Danio rerio Vacuolar protein sorting-associated protein 26C (vps26c)

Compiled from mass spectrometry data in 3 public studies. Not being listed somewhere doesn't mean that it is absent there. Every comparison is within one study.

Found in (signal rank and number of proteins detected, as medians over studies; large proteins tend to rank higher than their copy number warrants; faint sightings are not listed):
PAC2 cells; #2700 of 6400 (1 study)
embryo; #2500 of 3800 (1 study)
liver; #3300 of 5200 (1 study)